== TurboID proximity labelling of 0N4R Tau versus free biotin ligase in human MAPT-knockout iPSC-derived glutamatergic neurons ==

Human iPSCs lacking endogenous tau (MAPT knockout) were turned into cortical glutamatergic neurons by inducing the transcription factor Ngn2. The neurons then expressed the 0N4R tau isoform, which has four microtubule-binding repeats and no N-terminal inserts, fused to the promiscuous biotin ligase TurboID. A short biotin pulse tags proteins lying close to the fusion, and these were captured on streptavidin beads. Neurons expressing the ligase alone serve as the background, so proteins enriched here are candidate neighbours of tau rather than of the free enzyme.

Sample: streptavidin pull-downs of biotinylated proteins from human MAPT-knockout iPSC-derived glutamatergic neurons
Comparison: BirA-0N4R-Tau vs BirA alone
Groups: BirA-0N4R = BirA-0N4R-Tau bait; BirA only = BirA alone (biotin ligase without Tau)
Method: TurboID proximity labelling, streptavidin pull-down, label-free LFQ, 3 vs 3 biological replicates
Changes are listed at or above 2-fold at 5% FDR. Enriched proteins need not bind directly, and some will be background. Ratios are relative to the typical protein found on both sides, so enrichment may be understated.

Of 472 proteins compared, 8 were enriched.

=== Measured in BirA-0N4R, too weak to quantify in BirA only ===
Microtubule-associated protein tau (MAPT) [P10636] | 3/3 replicates
Guanine nucleotide-binding protein G(I)/G(S)/G(O) subunit gamma-2 (GNG2) [P59768] | 3/3 replicates
Myristoylated alanine-rich C-kinase substrate (MARCKS) [P29966] | 3/3 replicates
Ras-related protein Ral-A (RALA) [P11233] | 3/3 replicates
F-actin-capping protein subunit beta (CAPZB) [P47756] | 3/3 replicates
Alpha-tubulin N-acetyltransferase 1 (ATAT1) [Q5SQI0] | 3/3 replicates
Ras-related protein Rab-11B (RAB11B/RAB11A) [Q15907] | 3/3 replicates
Kinesin-like protein KIF21A (KIF21A) [Q7Z4S6] | 3/3 replicates

Tau itself leads the list, as expected from self-biotinylation of the bait. Several of the other enriched proteins work at membranes and in vesicle traffic (RAB11, RALA, the G-protein subunit GNG2, MARCKS), and some act on microtubules (the tubulin acetyltransferase ATAT1, the kinesin KIF21A). Proximity labelling reports nearness rather than direct binding.